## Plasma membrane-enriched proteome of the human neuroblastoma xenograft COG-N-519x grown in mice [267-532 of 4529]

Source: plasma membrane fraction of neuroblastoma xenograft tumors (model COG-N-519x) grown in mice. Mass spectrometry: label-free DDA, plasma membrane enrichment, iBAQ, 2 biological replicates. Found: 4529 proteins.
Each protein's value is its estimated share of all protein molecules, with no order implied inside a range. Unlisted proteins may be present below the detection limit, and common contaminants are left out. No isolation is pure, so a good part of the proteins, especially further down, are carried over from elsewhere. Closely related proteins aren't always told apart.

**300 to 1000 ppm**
Gene	Accession
AGK	Q53H12
AIFM1	O95831
ANK1	P16157
APEX1	P27695
APOC1	P02654
ATAD3A	Q9NVI7
ATP1B1	P05026
ATP2B1	P20020
ATP5MF	P56134
ATP6V1D	Q9Y5K8
ATP6V1F	Q16864
BCAP31	P51572
BOLA2	Q9H3K6
CACYBP	Q9HB71
CADM1	Q9BY67
CAPZA1	P52907
CAPZA2	P47755
CAPZB	P47756
CAV1	Q03135
CCDC47	Q96A33
CCT2	P78371
CCT3	P49368
CCT5	P48643
CCT6A	P40227
CCT7	Q99832
CCT8	P50990
CD59	P13987
CD9	P21926
CDH2	P19022
CDKN2A	P42771
CHCHD2/CHCHD2P9	Q9Y6H1
CHCHD3	Q9NX63
CHMP4B	Q9H444
CHMP5	Q9NZZ3
CHP1	Q99653
CISD1	Q9NZ45
CNPY2	Q9Y2B0
CNTN1	Q12860
COX17	Q14061
COX5A	P20674
COX7C	P15954
CPT1A	P50416
CRH	P06850
CYB5A	P00167
CYC1	P08574
DCAKD	Q8WVC6
DDX39B	Q13838
DHCR7	Q9UBM7
DMAC1	Q96GE9
DNAJA1	P31689
DNAJB11	Q9UBS4
DPM1	O60762
DPM3	Q9P2X0
DPYSL5	Q9BPU6
EEF1G	P26641
EIF3F	O00303
EMC8	O43402
EMD	P50402
EPB41	P11171
ERP44	Q9BS26
FABP5	Q01469
FADS2	O95864
FAF2	Q96CS3
FKBP8	Q14318
FSCN1	Q16658
GDAP1	Q8TB36
GDI2	P50395
GNA13	Q14344
GNG12	Q9UBI6
HACD3	Q9P035
HIGD1A	Q9Y241
HMOX2	P30519
HNRNPA1/HNRNPA1L2	P09651
HNRNPC	P07910
HNRNPD	Q14103
HNRNPU	Q00839
HRAS	P01112
HSD17B11	Q8NBQ5
HSPA1B/HSPA1A	P0DMV9
HYOU1	Q9Y4L1
IER3IP1	Q9Y5U9
IGFBP2	P18065
IGFBPL1	Q8WX77
ILVBL	A1L0T0
IPO5	O00410
JAM3	Q9BX67
JPT1	Q9UK76
KPNB1	Q14974
KRTCAP2	Q8N6L1
KTN1	Q86UP2
LGALS1	P09382
LMAN1	P49257
LMAN2	Q12907
LYN	P07948
MANF	P55145
MAP2K2	P36507
MCFD2	Q8NI22
MDH2	P40926
MGST2	Q99735
MGST3	O14880
MLEC	Q14165
MPDU1	O75352
MPZ	P25189
MYH10	P35580
MYH9	P35579
NAP1L1	P55209
NAP1L4	Q99733
NDRG1	Q92597
NDUFA13	Q9P0J0
NDUFA2	O43678
NDUFA3	O95167
NDUFA6	P56556
NDUFB1	O75438
NDUFB11	Q9NX14
NDUFB4	O95168
NDUFB5	O43674
NDUFB9	Q9Y6M9
NDUFS1	P28331
NDUFS2	O75306
NDUFS3	O75489
NDUFS4	O43181
NDUFS8	O00217
NDUFV1	P49821
NDUFV2	P19404
NPM1	P06748
OPA1	O60313
OSTC	Q9NRP0
OTUB1	Q96FW1
PARK7	Q99497
PCBP1	Q15365
PCNA	P12004
PFN1	P07737
PGAM1	P18669
PGAM5	Q96HS1
PHGDH	O43175
PLD3	Q8IV08
PODXL2	Q9NZ53
PPA1	Q15181
PPP2R1A	P30153
PRDX4	Q13162
PRPF19	Q9UMS4
PSMA5	P28066
PSMA7	O14818
PSME3	P61289
PTMS	P20962
PTTG1IP	P53801
RAB10	P61026
RAB18	Q9NP72
RAB1A	P62820
RAB3A	P20336
RAB6A	P20340
RAB6D	Q53S08
RACK1	P63244
RAP1A	P62834
RAP1B/RAP1BL	P61224
RBP1	P09455
RCN1	Q15293
RCN2	Q14257
RELL1	Q8IUW5
RFTN1	Q14699
RHOB	P62745
ROMO1	P60602
RP2	O75695
RPL10	P27635
RPL13A	P40429
RPL15	P61313
RPL21	P46778
RPL22	P35268
RPL23A	P62750
RPL24	P83731
RPL28	P46779
RPL29	P47914
RPL3	P39023
RPL31	P62899
RPL32	P62910
RPL35A	P18077
RPL36A	P83881
RPL37A	P61513
RPL38	P63173
RPL5	P46777
RPL7	P18124
RPL8	P62917
RPS10/RPS10P5	P46783
RPS12	P25398
RPS13	P62277
RPS14	P62263
RPS15A	P62244
RPS16	P62249
RPS19	P39019
RPS20	P60866
RPS24	P62847
RPS25	P62851
RPS26/RPS26P11	P62854
RPS27	P42677
RPS28	P62857
RPS3	P23396
RPS4X	P62701
RPS6	P62753
RPSA	P08865
RTN4	Q9NQC3
RUVBL1	Q9Y265
S100A10	P60903
SCAMP1	O15126
SCAMP2	O15127
SDCBP	O00560
SDHA	P31040
SEC13	P55735
SEC61G	P60059
SEC63	Q9UGP8
SEPTIN2	Q15019
SERPINH1	P50454
SKP1	P63208
SLC1A5	Q15758
SLC25A1	P53007
SLC25A10	Q9UBX3
SLC25A11	Q02978
SLC25A22	Q9H936
SLC25A4	P12235
SLC2A1	P11166
SLC31A1	O15431
SLC35A4	L0R6Q1
SPTAN1	Q13813
SPTBN1	Q01082
SPTLC1	O15269
SRP9	P49458
SRSF3	P84103
ST13/ST13P5/ST13P4	P50502
STX1A	Q16623
STX7	O15400
SURF4	O15260
SYNCRIP	O60506
SYNJ2BP	P57105
SYTL4	Q96C24
TCP1	P17987
TH	P07101
TIMM13	Q9Y5L4
TIMM23/TIMM23B	O14925
TIMM9	Q9Y5J7
TKT	P29401
TM9SF2	Q99805
TMED2	Q15363
TMED4	Q7Z7H5
TMED9	Q9BVK6
TMEM109	Q9BVC6
TMEM165	Q9HC07
TMEM205	Q6UW68
TMEM33	P57088
TOMM6	Q96B49
TP53I11	O14683
TPM4	P67936
TRAP1	Q12931
TRIM28	Q13263
UBE2D3	P61077
UMPS	P11172
UQCRQ	O14949
VAMP2	P63027
VAPA	Q9P0L0
VAT1	Q99536
VGF	O15240
VIM	P08670
XRCC5	P13010
XRCC6	P12956
YBX1	P67809
YKT6	O15498
YWHAB	P31946
YWHAH	Q04917